Mus musculus Mrps18c (Small ribosomal subunit protein bS18m)

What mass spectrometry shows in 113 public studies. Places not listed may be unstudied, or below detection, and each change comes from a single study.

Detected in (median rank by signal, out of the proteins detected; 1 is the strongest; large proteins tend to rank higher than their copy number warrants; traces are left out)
- primary myoblasts [no. 1400 of 6000 (1 study)]
- neural progenitor cells [no. 2300 of 6300 (1 study)]
- liver-recruited macrophages [no. 2100 of 4600 (1 study)]
- brown adipose tissue [no. 2400 of 6000 (5 studies, 1200 to 3200)]
- pancreatic cancer cells [no. 2700 of 7100 (1 study)]
- cardiomyocytes [no. 2600 of 5800 (2 studies, 2200 to 3000)]
- muscle stem cells [no. 2900 of 6900 (1 study)]
- bone marrow monocytes [no. 2300 of 4200 (1 study)]
- spinal cord stem cell cultures [no. 3100 of 7700 (1 study)]
- kidney [no. 3000 of 7100 (6 studies, 2200 to 4500)]
- right ventricle [no. 2500 of 4900 (3 studies, 2400 to 3100)]
- heart [no. 2500 of 4900 (7 studies, 1800 to 3400)]
- colon epithelial cells [no. 2500 of 4700 (1 study)]
- glomerulus [no. 3300 of 7400 (2 studies, 2600 to 3900)]
- liver [no. 3100 of 6400 (20 studies, middle half 2600 to 3400)]
- kidney tubules [no. 3000 of 6100 (2 studies, 3000 to 3100)]
- intestine [no. 3500 of 7800 (2 studies, 3100 to 3800)]
- pluripotent stem cells [no. 3300 of 7000 (1 study)]
- spleen [no. 3500 of 7800 (2 studies, 2400 to 4600)]
- hepatoma cells [no. 3700 of 8600 (1 study)]
- left ventricle [no. 2800 of 4900 (4 studies, 2600 to 3300)]
- soleus muscle [no. 2800 of 4800 (3 studies, 2100 to 2900)]
- adipose tissue [no. 3200 of 6500 (1 study)]
- IMG microglial cells [no. 3500 of 7700 (2 studies, 2900 to 4200)]
- CD8+ T cells [no. 3400 of 7100 (3 studies, 2600 to 4200)]
- CD4+ T cells [no. 3500 of 6900 (2 studies, 3100 to 3900)]
- skeletal muscle [no. 3800 of 7500 (2 studies, 3100 to 4500)]
- embryonic stem cells [no. 3300 of 5800 (6 studies, 1100 to 4700)]
- pancreatic epithelial cells [no. 3300 of 5400 (1 study)]
- dentate gyrus [no. 3100 of 4700 (1 study)]
- Hepa 1-6 cells [no. 4000 of 7800 (1 study)]
- brain endothelial cells [no. 3400 of 5500 (1 study)]
- heart left ventricle [no. 2900 of 4200 (1 study)]
- cortical neurons [no. 3500 of 6000 (1 study)]
- intestinal epithelial cells [no. 3900 of 7300 (1 study)]
- Neuro-2a cells [no. 4000 of 7200 (2 studies, 3600 to 4400)]
- embryonic fibroblasts [no. 4100 of 7700 (3 studies, 2400 to 4400)]
- hepatocytes [no. 4000 of 7100 (2 studies, 3300 to 4700)]
- cardiac outflow tract [no. 3800 of 6200 (1 study)]
- BV-2 cells [no. 3900 of 6200 (3 studies, 2700 to 3900)]
- large intestine [no. 4300 of 7300 (1 study)]
- γδT17 cells [no. 3900 of 6100 (1 study)]
- left atrium [no. 3700 of 5300 (2 studies, 3500 to 3800)]
- cerebral cortex [no. 4200 of 6700 (2 studies, 4200 to 4300)]
- brain [no. 4200 of 6600 (4 studies, 3300 to 5400)]
- fibroblasts [no. 4700 of 7900 (1 study)]
- stomach [no. 4800 of 8000 (2 studies, 4200 to 5300)]
- B cells [no. 4700 of 7500 (1 study)]
- neuroblastoma tumor [no. 4900 of 8200 (2 studies, 4100 to 5800)]
- colon [no. 5300 of 9400 (2 studies, 4900 to 5600)]
- striatum [no. 4700 of 7200 (2 studies, 3600 to 5700)]
- hippocampal neurons [no. 4900 of 8000 (1 study)]
- thymus [no. 5000 of 8000 (1 study)]
- subcutaneous adipose tissue [no. 5400 of 8700 (1 study)]
- visceral adipose tissue [no. 5500 of 8700 (1 study)]
- somites [no. 5400 of 7800 (1 study)]

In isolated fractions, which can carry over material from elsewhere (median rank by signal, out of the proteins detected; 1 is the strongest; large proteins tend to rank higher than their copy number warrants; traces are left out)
- kidney, nuclear extract [no. 1400 of 7200 (1 study)]
- liver, nuclear extract [no. 1900 of 6500 (1 study)]

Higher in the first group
- anti-CD40 + IL-4 (40 h) vs naive, in B cells purified from lymph nodes of adult C57BL/6 mice: 4.8x (n=3)
- anti-IgM (40 h) vs naive, in B cells purified from lymph nodes of adult C57BL/6 mice: 2.2x (n=3)
- anti-IgM + anti-CD40 (40 h) vs naive, in B cells purified from lymph nodes of adult C57BL/6 mice: 2.4x (n=3)
- anti-IgM + anti-CD40 + IL-4 (40 h) vs naive, in B cells purified from lymph nodes of adult C57BL/6 mice: 3.3x (n=3)
- anti-IgM + IL-4 (40 h) vs naive, in B cells purified from lymph nodes of adult C57BL/6 mice: 4.3x (n=3)
- LPS plus dexamethasone vs LPS alone (24 h), in bone marrow-derived macrophages differentiated in vitro with M-CSF from C57BL/6J mice: 1.7x (n=4)
- CD3/CD28 activation for 48 h vs non-stimulated, empty vector, in primary CD4+ T cells from mice transduced with an empty vector: 1.8x (n=4)
- CYLD-deficient vs wild-type, day 3 of reprogramming, in mouse embryonic fibroblasts and early iPSC colonies during reprogramming with Yamanaka factors: 1.9x (n=3)
- day 3 vs day 0 of reprogramming, CYLD-deficient, in mouse embryonic fibroblasts and early iPSC colonies during reprogramming with Yamanaka factors: 1.6x (n=3)
- 120 h vs 0 h, in mouse embryonic stem cell-derived gastruloids: 1.6x (n=3)
- 4 weeks vs 1 week of age, in kidney of C57BL/6J mice: 1.5x (n=10)
- IFN-γ and LPS (24 h) vs untreated, in mouse RAW264.7 macrophage cell line: 2.7x (n=3, technical repeats)
- cold (5 °C) vs thermoneutral (30 °C), 3 weeks, in subcutaneous white adipose tissue of male C57BL/6J mice: 2.1x (n=5)

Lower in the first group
- MYCi361 vs untreated, both activated, in primary B cells from mouse lymph nodes: 1.5x (n=3)
- germline Ucp1 knockout vs wild type, in brown adipose tissue of adult mice: 1.5x (n=8)
- Emc3 knockout vs floxed control, in brown adipose tissue of mice: 1.9x (n=3)
- Clpp knockout vs control, both with non-targeting siRNA, in immortalized mouse embryonic fibroblasts: quantified only in control (n=3)
- Lonp1 siRNA knockdown (48 h) vs non-targeting siRNA, in immortalized mouse embryonic fibroblasts: quantified only in control (n=3)
- Clpp knockout plus Lonp1 knockdown vs control, in immortalized mouse embryonic fibroblasts: quantified only in control (n=3)
- liver-specific Uox knockout vs control, in kidney of mice with hepatocyte-specific Uox deletion and control mice: 1.5x (n=6)
- ethanol vs untreated, in wild-type cells, in mouse kidney medullary (KM) cells: quantified only in WT untreated (n=3)
- IMT vs vehicle, both on a chow diet, in liver tissue of adult male C57BL/6N mice on a chow diet: 5.9x (n=3)
- IMT vs vehicle, both on a high-fat diet, in liver tissue of adult male C57BL/6N mice on a high-fat diet: 8.3x (n=3)
- IMT vs vehicle, both on a chow diet, in ultrapure mitochondria isolated from liver of adult male C57BL/6N mice on a chow diet: 3.7x (n=3)
- IMT vs vehicle, both on a high-fat diet, in ultrapure mitochondria isolated from liver of adult male C57BL/6N mice on a high-fat diet: 6.6x (n=3)
- C26 tumour-bearing cachexia vs PBS control, both vehicle-treated, in liver of adult male CD2F1 mice: 1.6x (n=4)
- low arginine vs normal arginine medium, both with GCN2iB, in mouse MBEC4 brain microvascular endothelial cells: 1.6x (n=3)
- round spermatids vs late diplotene spermatocytes, in sorted male germ cells from mouse testis: 1.7x (n=3)
- CAG-TFAM overexpression vs control, in skeletal muscle of C57BL/6N mice: 7.5x (n=4)
- high-fat diet vs control diet, in subcutaneous white adipose tissue of adult male C57BL/6 mice: 1.9x (n=6)
- high-fat diet in low responders vs control diet, in subcutaneous white adipose tissue of adult male C57BL/6 mice: 2.6x (n=5)

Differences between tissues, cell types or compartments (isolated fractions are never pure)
- CD11b-high vs CD11b-low precursors, both from control mice, in Mus musculus bone marrow monocytes: quantified only in hOCP control (n=4)
- kidney vs liver, ZT4, in Mus musculus nuclear extract: 1.6x higher (n=3)
- kidney vs liver, ZT7, in Mus musculus nuclear extract: 1.8x higher (n=3)
- left atrium vs left ventricle, in heart tissue of mice: 3.2x lower (n=3)
- lung vs liver, ZT7, in Mus musculus nuclear extract: 3x lower (n=3)
- lung vs liver, ZT10, in Mus musculus nuclear extract: 6.2x lower (n=3)